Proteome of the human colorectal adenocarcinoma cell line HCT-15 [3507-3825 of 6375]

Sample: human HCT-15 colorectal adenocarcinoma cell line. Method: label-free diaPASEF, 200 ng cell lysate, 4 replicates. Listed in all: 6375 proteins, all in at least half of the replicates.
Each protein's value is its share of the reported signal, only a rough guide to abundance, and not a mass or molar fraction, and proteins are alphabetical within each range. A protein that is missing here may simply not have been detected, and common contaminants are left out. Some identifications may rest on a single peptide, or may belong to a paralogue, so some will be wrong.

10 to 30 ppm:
Gene name	Protein name
AAMP	Angio-associated migratory cell protein
ABI2	Abl interactor 2
ACAA1	3-ketoacyl-CoA thiolase, peroxisomal
ACADVL	Very long-chain specific acyl-CoA dehydrogenase, mitochondrial
ACD	Adrenocortical dysplasia protein homolog
ACE	Angiotensin-converting enzyme
ACO1	Cytoplasmic aconitate hydratase
ACOT9	Acyl-coenzyme A thioesterase 9, mitochondrial
ACSL4	Long-chain-fatty-acid--CoA ligase 4
ACTR1A	Alpha-centractin
ADD3	Gamma-adducin
ADGRE2	Adhesion G protein-coupled receptor E2
ADNP	Activity-dependent neuroprotector homeobox protein
ADSL	Adenylosuccinate lyase
AGRN	Agrin
ARB2A	Cotranscriptional regulator ARB2A
ARHGAP1	Rho GTPase-activating protein 1
ARHGAP12	Rho GTPase-activating protein 12
ARHGAP29	Rho GTPase-activating protein 29
ARHGEF35	Rho guanine nucleotide exchange factor 35
ARID3A	AT-rich interactive domain-containing protein 3A
ARPC2	Actin-related protein 2/3 complex subunit 2
ATP2B4	Plasma membrane calcium-transporting ATPase 4
ATP6V1B2	V-type proton ATPase subunit B, brain isoform
ATP6V1C1	V-type proton ATPase subunit C 1
BABAM2	BRISC and BRCA1-A complex member 2
BAK1	Bcl-2 homologous antagonist/killer
BCAS4	Breast carcinoma-amplified sequence 4
BCL11A	BCL11 transcription factor A
BRD7	Bromodomain-containing protein 7
BROX	BRO1 domain-containing protein BROX
BUD31	Protein BUD31 homolog
C17orf75	Protein Njmu-R1
C1orf174	UPF0688 protein C1orf174
C4orf46	Renal cancer differentiation gene 1 protein
C6orf132	Uncharacterized protein C6orf132
CAB39	Calcium-binding protein 39
CABIN1	Calcineurin-binding protein cabin-1
CALM1	
CBL	E3 ubiquitin-protein ligase CBL
CD33	Myeloid cell surface antigen CD33
CDHR5	Cadherin-related family member 5
CDR2L	Cerebellar degeneration-related protein 2-like
CHAC2	Glutathione-specific gamma-glutamylcyclotransferase 2
CHD8	Chromodomain-helicase-DNA-binding protein 8
CHMP2B	Charged multivesicular body protein 2b
CLPTM1	Putative lipid scramblase CLPTM1
CMTM7	CKLF-like MARVEL transmembrane domain-containing protein 7
CNP	2',3'-cyclic-nucleotide 3'-phosphodiesterase
COL18A1	Collagen alpha-1(XVIII) chain
CREBBP	CREB-binding protein
CREBZF	CREB/ATF bZIP transcription factor
CSK	Tyrosine-protein kinase CSK
CXorf38	Uncharacterized protein CXorf38
DCAF7	DDB1- and CUL4-associated factor 7
DCUN1D5	DCN1-like protein 5
DGCR6	Protein DGCR6
DGLUCY	D-glutamate cyclase, mitochondrial
DHCR24	Delta(24)-sterol reductase
DHRS7	Dehydrogenase/reductase SDR family member 7
DHX15	ATP-dependent RNA helicase DHX15
DHX35	Probable ATP-dependent RNA helicase DHX35
DIS3	Exosome complex exonuclease RRP44
DMAC2	Distal membrane-arm assembly complex protein 2
DOCK2	Dedicator of cytokinesis protein 2
DPYSL2	Dihydropyrimidinase-related protein 2
DRG1	Developmentally-regulated GTP-binding protein 1
DVL2	Segment polarity protein dishevelled homolog DVL-2
DYNC1H1	Cytoplasmic dynein 1 heavy chain 1
ECH1	Delta(3,5)-Delta(2,4)-dienoyl-CoA isomerase, mitochondrial
ECI2	Enoyl-CoA delta isomerase 2
EDEM2	ER degradation-enhancing alpha-mannosidase-like protein 2
EFCAB5	EF-hand calcium-binding domain-containing protein 5
EFNA1	Ephrin-A1
EHD1	EH domain-containing protein 1
EIF4A3	Eukaryotic initiation factor 4A-III
EIF4ENIF1	Eukaryotic translation initiation factor 4E transporter
ELF3	ETS-related transcription factor Elf-3
EMG1	Ribosomal RNA small subunit methyltransferase NEP1
EPB41L3	Band 4.1-like protein 3
EPS8	Epidermal growth factor receptor kinase substrate 8
EXOSC3	Exosome complex component RRP40
EXOSC4	Exosome complex component RRP41
FAM234A	Protein FAM234A
FARP2	FERM, ARH/RhoGEF and pleckstrin domain protein 2
FERMT2	Fermitin family homolog 2
FHL1	Four and a half LIM domains protein 1
FMR1	Fragile X messenger ribonucleoprotein 1
FUCA1	Tissue alpha-L-fucosidase
FZD7	Frizzled-7
GABPB2	GA-binding protein subunit beta-2
GAL	Galanin peptides
GALNT2	Polypeptide N-acetylgalactosaminyltransferase 2
GALNT5	Polypeptide N-acetylgalactosaminyltransferase 5
GATA6	Transcription factor GATA-6
GATB	Glutamyl-tRNA(Gln) amidotransferase subunit B, mitochondrial
GCDH	Glutaryl-CoA dehydrogenase, mitochondrial
GIGYF1	GRB10-interacting GYF protein 1
GLIPR2	Golgi-associated plant pathogenesis-related protein 1
GMPR2	GMP reductase 2
GNAS	Guanine nucleotide-binding protein G(s) subunit alpha isoforms XLas
GNG2	Guanine nucleotide-binding protein G(I)/G(S)/G(O) subunit gamma-2
GNL1	Guanine nucleotide-binding protein-like 1
GOLPH3	Golgi phosphoprotein 3
GPBP1L1	Vasculin-like protein 1
GPHN	Gephyrin
GPN1	GPN-loop GTPase 1
GPRC5C	G-protein coupled receptor family C group 5 member C
GRPEL2	GrpE protein homolog 2, mitochondrial
GSK3B	Glycogen synthase kinase-3 beta
GUSB	Beta-glucuronidase
H2AC4/H2AC25/H2AC6	Histone H2A type 1-B/E
HAUS8	HAUS augmin-like complex subunit 8
HAX1	HCLS1-associated protein X-1
HERPUD2	Homocysteine-responsive endoplasmic reticulum-resident ubiquitin-like domain member 2 protein
HIP1R	Huntingtin-interacting protein 1-related protein
HMGCS1	Hydroxymethylglutaryl-CoA synthase, cytoplasmic
HNF1B	Hepatocyte nuclear factor 1-beta
HS6ST2	Heparan-sulfate 6-O-sulfotransferase 2
HSD17B4	Peroxisomal multifunctional enzyme type 2
ICAM5	Intercellular adhesion molecule 5
ID3	DNA-binding protein inhibitor ID-3
IFNGR1	Interferon gamma receptor 1
IGF2	Insulin-like growth factor 2
IL13RA1	Interleukin-13 receptor subunit alpha-1
INTS12	Integrator complex subunit 12
IRX4	Iroquois-class homeodomain protein IRX-4
ITPK1	Inositol-tetrakisphosphate 1-kinase
KAT2A	Histone acetyltransferase KAT2A
KIF11	Kinesin-like protein KIF11
KLF4	Krueppel-like factor 4
LAMB3	Laminin subunit beta-3
LDAH	Lipid droplet-associated hydrolase
LIN7A	Protein lin-7 homolog A
LLGL2	LLGL scribble cell polarity complex component 2
LMO7	LIM domain only protein 7
LRRK1	Leucine-rich repeat serine/threonine-protein kinase 1
LTV1	Protein LTV1 homolog
LY75	Lymphocyte antigen 75
LYRM2	LYR motif-containing protein 2
LYSMD3	LysM and putative peptidoglycan-binding domain-containing protein 3
MAP3K5	Mitogen-activated protein kinase kinase kinase 5
MAPRE2	Microtubule-associated protein RP/EB family member 2
MCC	Colorectal mutant cancer protein
MCCC2	Methylcrotonoyl-CoA carboxylase beta chain, mitochondrial
MCOLN1	Mucolipin-1
METAP1D	Methionine aminopeptidase 1D, mitochondrial
MFF	Mitochondrial fission factor
MICALL1	MICAL-like protein 1
MICU1	Calcium uptake protein 1, mitochondrial
MIER2	Mesoderm induction early response protein 2
MLLT10	Protein AF-10
MLXIP	MLX-interacting protein
MOB4	MOB-like protein phocein
MORF4L2	Mortality factor 4-like protein 2
MPP7	MAGUK p55 subfamily member 7
MRM1	rRNA methyltransferase 1, mitochondrial
MRPL45	Large ribosomal subunit protein mL45
MRPL55	Large ribosomal subunit protein mL55
MRPL9	Large ribosomal subunit protein bL9m
MRPS11	Small ribosomal subunit protein uS11m
MRPS18A	Large ribosomal subunit protein mL66
MRPS26	Small ribosomal subunit protein mS26
MST1R	Macrophage-stimulating protein receptor
MSX2	Homeobox protein MSX-2
MT1X	Metallothionein-1X
MTERF3	Transcription termination factor 3, mitochondrial
MTUS1	Microtubule-associated tumor suppressor 1
MUCL1	Mucin-like protein 1
MYO6	Unconventional myosin-VI
NCBP1	Nuclear cap-binding protein subunit 1
NCBP2AS2	Protein NCBP2AS2
NCKAP1	Nck-associated protein 1
NCKAP5L	Nck-associated protein 5-like
NDUFS2	NADH dehydrogenase [ubiquinone] iron-sulfur protein 2, mitochondrial
NEB	Nebulin
NECTIN1	Nectin-1
NEDD4L	E3 ubiquitin-protein ligase NEDD4-like
NES	Nestin
NIPSNAP2	Protein NipSnap homolog 2
NRBP1	Nuclear receptor-binding protein
NSF	Vesicle-fusing ATPase
NUMB	Protein numb homolog
NUMBL	Numb-like protein
NUP37	Nucleoporin Nup37
ORC2	Origin recognition complex subunit 2
OTUD4	OTU domain-containing protein 4
P4HA2	Prolyl 4-hydroxylase subunit alpha-2
PAG1	Phosphoprotein associated with glycosphingolipid-enriched microdomains 1
PALS2	Protein PALS2
PAX1	Paired box protein Pax-1
PCCA	Propionyl-CoA carboxylase alpha chain, mitochondrial
PCF11	Pre-mRNA cleavage complex 2 protein Pcf11
PCNT	Pericentrin
PCNX3	Pecanex-like protein 3
PDS5A	Sister chromatid cohesion protein PDS5 homolog A
PER1	Period circadian protein homolog 1
PGM1	Phosphoglucomutase-1
PHRF1	PHD and RING finger domain-containing protein 1
PIK3R3	Phosphatidylinositol 3-kinase regulatory subunit gamma
PIP4K2C	Phosphatidylinositol 5-phosphate 4-kinase type-2 gamma
PLAAT3	Phospholipase A and acyltransferase 3
PNKP	Bifunctional polynucleotide phosphatase/kinase
POLB	DNA polymerase beta
POLR2A	DNA-directed RNA polymerase II subunit RPB1
PPP1R16A	Protein phosphatase 1 regulatory subunit 16A
PPP5C	Serine/threonine-protein phosphatase 5
PRKCZ	Protein kinase C zeta type
PROSER2	Proline and serine-rich protein 2
PRR14L	Protein PRR14L
PSMB4	Proteasome subunit beta type-4
PTGES2	Prostaglandin E synthase 2
PTPN18	Tyrosine-protein phosphatase non-receptor type 18
PTPRF	Receptor-type tyrosine-protein phosphatase F
PUS1	Pseudouridylate synthase 1 homolog
PYCR3	Pyrroline-5-carboxylate reductase 3
QTRT1	Queuine tRNA-ribosyltransferase catalytic subunit 1
RAB27B	Ras-related protein Rab-27B
RAE1	mRNA export factor RAE1
RALB	Ras-related protein Ral-B
RANBP2	E3 SUMO-protein ligase RanBP2
RBM42	RNA-binding protein 42
RELA	Transcription factor p65
RGCC	Regulator of cell cycle RGCC
RGS20	Regulator of G-protein signaling 20
RHOC	Rho-related GTP-binding protein RhoC
RNF146	E3 ubiquitin-protein ligase RNF146
ROCK2	Rho-associated protein kinase 2
RP2	Protein XRP2
RPN2	Dolichyl-diphosphooligosaccharide--protein glycosyltransferase subunit 2
RPP25	Ribonuclease P protein subunit p25
RPS6KA3	Ribosomal protein S6 kinase alpha-3
RRM1	Ribonucleoside-diphosphate reductase large subunit
RSL1D1	Ribosomal L1 domain-containing protein 1
S100PBP	S100P-binding protein
SAAL1	Protein SAAL1
SAMD1	Sterile alpha motif domain-containing protein 1
SAMD12	Sterile alpha motif domain-containing protein 12
SAMD13	Sterile alpha motif domain-containing protein 13
SAMHD1	Deoxynucleoside triphosphate triphosphohydrolase SAMHD1
SAR1B	Small COPII coat GTPase SAR1B
SARG	Specifically androgen-regulated gene protein
SCAMP1	Secretory carrier-associated membrane protein 1
SCO2	Protein SCO2 homolog, mitochondrial
SCYL1	N-terminal kinase-like protein
SDCBP	Syntenin-1
SEC22B	Vesicle-trafficking protein SEC22b
SEC24C	Protein transport protein Sec24C
SELENOK	Selenoprotein K
SEPHS2	Selenide, water dikinase 2
SEPTIN10	Septin-10
SEPTIN8	Septin-8
SIX4	Homeobox protein SIX4
SLC27A4	Long-chain fatty acid transport protein 4
SLC29A1	Equilibrative nucleoside transporter 1
SLC38A10	Solute carrier family 38 member 10
SMARCA5	SWI/SNF-related matrix-associated actin-dependent regulator of chromatin subfamily A member 5
SMARCAD1	SWI/SNF-related matrix-associated actin-dependent regulator of chromatin subfamily A containing DEAD/H box 1
SNCA	Alpha-synuclein
SNF8	Vacuolar-sorting protein SNF8
SNN	Stannin
SNX27	Sorting nexin-27
SORT1	Sortilin
SPARC	SPARC
SPEN	Msx2-interacting protein
STRN	Striatin
STXBP2	Syntaxin-binding protein 2
STXBP5	Syntaxin-binding protein 5
TAF11	Transcription initiation factor TFIID subunit 11
TARBP2	RISC-loading complex subunit TARBP2
TARS2	Threonine--tRNA ligase, mitochondrial
THOC1	THO complex subunit 1
TIMELESS	Protein timeless homolog
TIMP1	Metalloproteinase inhibitor 1
TIPRL	TIP41-like protein
TKFC	Triokinase/FMN cyclase
TLE3	Transducin-like enhancer protein 3
TM9SF1	Transmembrane 9 superfamily member 1
TM9SF2	Transmembrane 9 superfamily member 2
TMBIM1	Protein lifeguard 3
TMCC1	Transmembrane and coiled-coil domains protein 1
TMED4	Transmembrane emp24 domain-containing protein 4
TMEM263	Transmembrane protein 263
TMEM87A	Transmembrane protein 87A
TMX4	Thioredoxin-related transmembrane protein 4
TNFRSF10C	
TOR1B	Torsin-1B
TPX2	Targeting protein for Xklp2
TRIM56	E3 ubiquitin-protein ligase TRIM56
TSN	Translin
TTYH3	Protein tweety homolog 3
UBALD2	UBA-like domain-containing protein 2
UBE2F	NEDD8-conjugating enzyme UBE2F
UHRF1	E3 ubiquitin-protein ligase UHRF1
UMAD1	UBAP1-MVB12-associated (UMA)-domain containing protein 1
UNC45A	Protein unc-45 homolog A
UPF2	Regulator of nonsense transcripts 2
USP48	Ubiquitin carboxyl-terminal hydrolase 48
USP8	Ubiquitin carboxyl-terminal hydrolase 8
VEZF1	Vascular endothelial zinc finger 1
VKORC1L1	Vitamin K epoxide reductase complex subunit 1-like protein 1
VPS72	Vacuolar protein sorting-associated protein 72 homolog
VSIG10	V-set and immunoglobulin domain-containing protein 10
VTI1A	Vesicle transport through interaction with t-SNAREs homolog 1A
WDR17	WD repeat-containing protein 17
WDR5	WD repeat-containing protein 5
WDR55	WD repeat-containing protein 55
WIPF3	WAS/WASL-interacting protein family member 3
YARS2	Tyrosine--tRNA ligase, mitochondrial
ZFPL1	Zinc finger protein-like 1
ZFYVE27	Protrudin
ZNF250	Zinc finger protein 250
ZNF286A	Zinc finger protein 286A
ZNF507	Zinc finger protein 507
ZNF562/ZNF561	Zinc finger protein 562
ZNF629	Zinc finger protein 629
ZNF7	Zinc finger protein 7
ZNF703	Zinc finger protein 703
ZNF732	Zinc finger protein 732